ERCC1 – DNA excision repair protein ERCC-1 in Homo sapiens

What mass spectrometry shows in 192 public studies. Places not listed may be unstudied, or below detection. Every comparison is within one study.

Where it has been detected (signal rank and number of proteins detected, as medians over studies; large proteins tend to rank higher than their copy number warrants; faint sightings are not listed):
  IMR-90 cells; rank 2800 of 7500 (1 study)
  head and neck squamous cell carcinoma tumor; rank 3200 of 9200 (1 study)
  osteosarcoma cells; rank 2800 of 7100 (1 study)
  giant cell tumor of bone cells; rank 2800 of 7000 (1 study)
  bone marrow mesenchymal stem cells; rank 2800 of 7100 (1 study)
  iPSC-derived dopaminergic neurons; rank 3200 of 8800 (1 study)
  ovarian carcinoma; rank 2300 of 4400 (1 study)
  A375 cells; rank 3000 of 7400 (6 studies, 2500 to 4900)
  1321N1 cells; rank 3800 of 11000 (1 study)
  osteoblasts; rank 3100 of 7100 (1 study)
  K029A cells; rank 3000 of 6300 (1 study)
  SK-MEL-28 cells; rank 3900 of 11000 (1 study)
  LNCaP cells; rank 3100 of 6300 (1 study)
  A549 cells (Homo sapiens with Influenza A virus); rank 3600 of 8600 (3 studies, 3400 to 4700)
  HMy2.C1R cells; rank 3500 of 7700 (1 study)
  cultured adipocytes; rank 3100 of 6000 (1 study)
  OPM-2 cells; rank 3700 of 8100 (1 study)
  D283 Med cells; rank 4000 of 9600 (1 study)
  melanoma cells; rank 3600 of 7400 (1 study)
  Merkel cell carcinoma xenograft tumor (Homo sapiens with Mus musculus); rank 4300 of 11000 (1 study)
  THP-1 macrophages; rank 3500 of 7100 (1 study)
  A673 cells; rank 3300 of 6300 (1 study)
  NCI-H929 cells; rank 3900 of 8500 (1 study)
  lymphoma cell lines; rank 4100 of 9100 (1 study)
  iPSC-derived macrophages; rank 4100 of 9100 (1 study)
  HEK293T cells (Homo sapiens with Severe acute respiratory syndrome coronavirus 2); rank 3100 of 5200 (1 study)
  U2OS cells; rank 3700 of 7500 (6 studies, 3000 to 4600)
  cancer cell lines; rank 3700 of 7300 (1 study)
  MEL202 R625G-DEG cells; rank 3900 of 7900 (1 study)
  iPSC-derived neurons; rank 4000 of 8100 (3 studies, 3100 to 5700)
  double-positive cells; rank 3400 of 5800 (1 study)
  JJN-3 cells; rank 4100 of 8400 (1 study)
  T2 cells; rank 3100 of 4700 (1 study)
  RC-K8 cells; rank 4000 of 7800 (1 study)
  neurons; rank 3400 of 5800 (1 study)
  cervical squamous cell carcinoma cells; rank 3700 of 6300 (1 study)
  LP-1 cells; rank 4200 of 8100 (1 study)
  LPS141 cells; rank 3800 of 6600 (1 study)
  tumor pericytes; rank 3500 of 5600 (1 study)
  HEK293T cells; rank 4100 of 7500 (12 studies, middle half 3400 to 4700)
  Flp-In 293 cells; rank 4100 of 7700 (1 study)
  dermal microvascular endothelial cells; rank 3900 of 6700 (2 studies, 3600 to 4200)
  RKO cells; rank 4100 of 7400 (1 study)
  OVCAR-8 cells; rank 3700 of 6000 (1 study)
  neural progenitor cells; rank 3600 of 5700 (1 study)
  QBI-293 cells; rank 4000 of 7000 (1 study)
  A2780 cells; rank 4200 of 7600 (2 studies, 4100 to 4300)
  AC16 cells; rank 4000 of 6500 (2 studies, 3900 to 4000)
  KM12SM cells; rank 4000 of 6700 (1 study)
  colon cancer cells; rank 3900 of 6100 (1 study)
  K562 cells; rank 4300 of 7700 (5 studies, 3600 to 5200)
  SW480 cells; rank 4600 of 8500 (3 studies, 4100 to 5500)
  iPSC-derived cardiomyocytes; rank 4600 of 8600 (2 studies, 3700 to 5500)
  A549 cells; rank 4300 of 7300 (13 studies, middle half 3800 to 4700)
  leukemic stem/progenitor cells; rank 4400 of 7800 (1 study)
  DAOY cells; rank 4200 of 7000 (1 study)
  SW620 cells; rank 4100 of 6800 (1 study)
  HT-1080 cells; rank 4600 of 8500 (2 studies, 4500 to 4800)
  THP-1 macrophages (Homo sapiens with Vaccinia virus); rank 4300 of 7200 (1 study)
  BE(2)-C cells; rank 4300 of 7400 (1 study)
  medulloblastoma; rank 4600 of 8200 (1 study)
  MIA PaCa-2 cells; rank 4100 of 6500 (2 studies, 3400 to 4800)
  HAP1 cells; rank 4400 of 7600 (3 studies, 3400 to 5200)
  BLM cells; rank 4400 of 7700 (1 study)
  Huh7 cells; rank 5000 of 9800 (3 studies, 4000 to 5200)
  medulloblastoma tumor; rank 4600 of 8300 (1 study)
  LX-2 cells; rank 4300 of 7300 (2 studies, 3700 to 5000)
  Jurkat cells; rank 4100 of 6700 (6 studies, 3100 to 5100)
  U-87 MG cells; rank 4400 of 7400 (1 study)
  MCF7 cells; rank 4700 of 8600 (3 studies, 3800 to 5500)
  SEM cells; rank 4600 of 8100 (1 study)
  SH-SY5Y cells; rank 4700 of 8400 (7 studies, 2400 to 5500)
  mesenchymal stem cells; rank 4300 of 6900 (2 studies, 3900 to 4700)
  H1299 cells; rank 4500 of 7500 (2 studies, 4000 to 5000)
  OCI-AML2 cells; rank 4100 of 6100 (1 study)
  KM12C cells; rank 4300 of 6800 (1 study)
  ARPE-19 cells; rank 4800 of 8300 (1 study)
  granulosa cells; rank 4000 of 5700 (1 study)
  Flp-In T-REx 293 cells; rank 4800 of 8300 (1 study)
  SD-1 cells; rank 4000 of 5700 (1 study)
  iPSC-derived cardiac cells; rank 4400 of 6800 (1 study)
  HepG2 cells; rank 4800 of 8200 (6 studies, 3000 to 5800)
  prostate cancer cells; rank 5300 of 9600 (1 study)
  EBC-1 cells; rank 4500 of 7100 (1 study)
  HEK293 cells; rank 4600 of 7300 (19 studies, middle half 4100 to 4900)
  mobilized peripheral blood CD34+ cells; rank 4900 of 8300 (1 study)
  1BR3-hTERT cells; rank 4600 of 7400 (1 study)
  CD34+ hematopoietic stem/progenitor cells; rank 4600 of 7000 (1 study)
  PSN1 cells; rank 5200 of 8900 (1 study)
  U937 cells; rank 4700 of 7300 (1 study)
  MM.1S cells; rank 4600 of 7000 (3 studies, 3900 to 5000)
  OCI-Ly1 cells; rank 4900 of 7900 (1 study)
  NALM-6 cells; rank 5000 of 8100 (1 study)
  PC-3 cells; rank 5000 of 8300 (2 studies, 3800 to 6300)
  GAMG cells; rank 4600 of 7000 (2 studies, 4400 to 4900)
  A549 cells (Homo sapiens with Simian adenovirus Y25 with Severe acute respiratory syndrome coronavirus 2); rank 4500 of 6400 (1 study)
  LM2 cells; rank 4800 of 7400 (1 study)
  PANC-1 cells; rank 5200 of 8500 (2 studies, 4700 to 5600)
  HEK293 Flp-In cells; rank 5100 of 8400 (1 study)
  LS1034 cells; rank 5000 of 7900 (1 study)
  TIG-3 cells; rank 4600 of 6700 (1 study)
  T-REx-293 cells; rank 5400 of 8900 (1 study)
  MD55A3 cells; rank 5000 of 7700 (1 study)
  WM239A cells; rank 4900 of 7200 (1 study)
  SK-MEL-2 cells; rank 5100 of 8000 (1 study)
  A431 cells; rank 5100 of 8000 (2 studies, 4900 to 5400)
  MDA-MB-468 cells; rank 6000 of 11000 (1 study)
  DLD-1 cells; rank 5600 of 9300 (2 studies, 5400 to 5900)
  A-498 cells; rank 5000 of 7400 (1 study)
  HCT116 cells; rank 5300 of 8100 (6 studies, 2700 to 6200)
  MDA-MB-231 cells; rank 5700 of 9400 (3 studies, 5100 to 6400)
  HUVEC; rank 5600 of 8900 (2 studies, 5500 to 5700)
  HaCaT cells; rank 5700 of 9000 (2 studies, 5600 to 5700)
  HT-29 cells; rank 5200 of 7500 (1 study)
  NCI-H2030 cells; rank 5400 of 7900 (1 study)
  pancreatic tumor; rank 5300 of 7600 (1 study)
  LS180 cells; rank 6400 of 11000 (1 study)
  endothelial colony forming cells; rank 5600 of 8300 (1 study)
  foreskin fibroblasts; rank 5800 of 8800 (1 study)
  cultured cancer cells; rank 5700 of 8300 (1 study)
  brain endothelial cells; rank 5800 of 8500 (1 study)
  iPSC-derived neural cells; rank 5800 of 8300 (1 study)
  liver endothelial cells; rank 5900 of 8400 (1 study)
  SNU-C5 cells (Homo sapiens with Escherichia coli); rank 6200 of 9100 (1 study)

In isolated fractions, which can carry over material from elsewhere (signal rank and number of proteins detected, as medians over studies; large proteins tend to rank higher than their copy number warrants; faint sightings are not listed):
  foreskin fibroblasts, cytoplasm; rank 1600 of 5900 (1 study)

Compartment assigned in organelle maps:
  nucleus; U2OS cells, NCI-H1568 cells, NCI-H1975 cells, NCI-H2009 cells, Flp-In 293 cells

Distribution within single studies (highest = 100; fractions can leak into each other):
  A375 cells 100, RPMI-7951 cells 69, G-361 cells 58, SK-MEL-1 cells 47, down to SK-MEL-3 cells 40
  HLF cells 100, HLE cells 77, SNU-387 cells 48, PH5CH hepatocytes 40, down to HuH-6 cells 5
  HLF cells 100, HLE cells 78, SNU-387 cells 48, PH5CH-LTm cells 45, down to Huh-6 cells 5

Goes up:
  heat shock vs control — crude chromatin fraction of human HEK293 cells — 3.9x (n=3)
  heat shock followed by recovery vs control — crude chromatin fraction of human HEK293 cells — 4x (n=3)
  MG132 (from 2 h after infection) vs no MG132, in vaccinia virus infection at 12 h — human HFFF-TERT fibroblasts — 1.4x (n=3)
  day 1 vs day 0 of neuronal differentiation — H9 human embryonic stem cells differentiating into induced neurons by NGN2 induction — 1.6x (n=2)
  day 2 vs day 0 of neuronal differentiation — H9 human embryonic stem cells differentiating into induced neurons by NGN2 induction — 2.6x (n=2)
  day 4 vs day 0 of neuronal differentiation — H9 human embryonic stem cells differentiating into induced neurons by NGN2 induction — 3.2x (n=2)
  day 6 vs day 0 of neuronal differentiation — H9 human embryonic stem cells differentiating into induced neurons by NGN2 induction — 3.4x (n=2); this study has 4 more such comparisons
  day 60 vs day 5 of maturation, cTnC D65A mutant — human iPSC-derived cardiomyocytes — 3.4x (n=3)
  day 3 of neuronal differentiation vs undifferentiated iPSCs — human KOLF2.1J iPSCs differentiated into neurons in culture — 2x (n=5)
  chronic BRAF-inhibitor resistant vs parental, both DMSO-treated — human K029A melanoma cells — 2.5x (n=3)
  hepatocellular carcinoma tumor vs adjacent non-tumor tissue — liver tissue from patients with hepatocellular carcinoma — 1.7x (n=124)
  LNCaP prostate cancer cells vs benign RWPE-1 cells, both in MEM — human LNCaP prostate cancer cells vs human RWPE-1 benign prostate epithelial cells — 1.6x (n=3)
  etoposide-resistant WERI-ETOR vs parental WERI-RB1 — human WERI-RB1 retinoblastoma cells — 2.5x (n=5)

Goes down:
  6 Gy irradiation (48 h) vs untreated, in PBRM1 knockout cells — human 1BR3-hTERT immortalized fibroblasts — 1.6x (n=2)
  orthochromatic stage vs polychromatophilic stage — FACS-sorted erythroid cells from in vitro differentiation of human CD34+ hematopoietic stem and progenitor cells — 2.6x (n=4)
  COX6B1 knockout vs wild type — human HEK293 cells — 1.8x (n=3)
  replicative senescent vs proliferative, both ATP-supplemented — NP-40-soluble fraction of human IMR90 lung fibroblasts — 2x (n=4)
  DMAG-17 (3 days) vs untreated — proliferative early-passage human IMR90 lung fibroblasts — 1.7x (n=3)
  10 nM R1881 vs ethanol vehicle — human LNCaP cells grown in charcoal-stripped serum medium — 1.9x (n=3)
  palbociclib (7 days) vs DMSO, in serum-containing medium — human MDA-MB-231 breast cancer cells — 1.5x (n=2)
  palbociclib (7 days) vs DMSO, serum-free medium for the last 24 h — human MDA-MB-231 breast cancer cells — 1.4x (n=3)
  RMC-7977 (168 h) vs DMSO — human PANC-1 pancreatic cancer cells — 2x (n=3)
  PC3 prostate cancer cells vs benign RWPE-1 cells, both in MEM — human PC3 prostate cancer cells vs human RWPE-1 benign prostate epithelial cells — 1.6x (n=3)
  FT671 vs DMSO, undifferentiated — human SH-SY5Y neuroblastoma cells — 2x (n=3)
  MVA infection (4 h) vs mock-infected (4 h) — PMA-differentiated human THP-1 macrophages — 1.4x (n=2)
  MVA infection (12 h) vs mock-infected (12 h) — PMA-differentiated human THP-1 macrophages — 1.5x (n=2)
  MVA infection with cytosine arabinoside (12 h) vs mock-infected (12 h) — PMA-differentiated human THP-1 macrophages — 1.5x (n=2)
  temozolomide for 6 days vs untreated — human U251 glioblastoma cells under continuous temozolomide treatment — 2.4x (n=5)
  temozolomide for 10 days vs untreated — human U251 glioblastoma cells under continuous temozolomide treatment — 1.7x (n=5)
  reconditioning with whole blood vs decellularized — tissue-engineered human veins — 1.6x (n=15)
  aging vs control — human WI-38 fibroblast cells — 2.2x

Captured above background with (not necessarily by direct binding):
  GFP-ERCC1 pull-down vs GFP alone, untreated — anti-GFP pull-downs from human ERCC1-deficient cells expressing GFP constructs — 2500x (n=4)
  GFP-ERCC1 pull-down vs GFP alone, after UV — anti-GFP pull-downs from human ERCC1-deficient cells expressing GFP constructs — 2400x (n=4)
  GFP-ERCC1 R156W pull-down vs GFP alone, untreated — anti-GFP pull-downs from human ERCC1-deficient cells expressing GFP constructs — 2500x (n=4)
  GFP-ERCC1 R156W pull-down vs GFP alone, after UV — anti-GFP pull-downs from human ERCC1-deficient cells expressing GFP constructs — 10000x (n=4)
  PLK1-3HA pull-down vs control pull-down — anti-HA pull-downs from human cultured cells arrested in mitosis with nocodazole and treated with BI-2536 — 34x (n=6)
  ERCC1 pull-down vs control pull-down, untreated — anti-FLAG pull-downs from human MDA-MB-231 cells — quantified only in ERCC1 (n=3)
  ERCC1 pull-down vs control pull-down, both with etoposide — anti-FLAG pull-downs from human MDA-MB-231 cells — quantified only in ERCC1 etoposide (n=3)
  TRF2 ChIP vs IgG ChIP — anti-telomere-factor ChIP pull-downs of crosslinked chromatin from human U2OS cells — quantified only in TRF2 ChIP (n=4)
  TRF2 ChIP vs IgG ChIP — anti-TRF2 ChIP from crosslinked human U2OS cells vs anti-IgG ChIP from crosslinked human U2OS cells — quantified only in TRF2 ChIP (n=4)

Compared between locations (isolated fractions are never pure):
  HLE cells vs PH5CH hepatocytes — Homo sapiens — 1.9x higher (n=3)

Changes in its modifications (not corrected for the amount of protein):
  K243 acetylation (P07992): HDAC3 knockout with catalytically inactive HDAC3 vs wild type — human HAP1 cells — 1.4x lower (n=3)
  K243 acetylation (P07992): KANSL2 knockout vs wild type — human JJN3 multiple myeloma cells — 1.3x lower (n=4)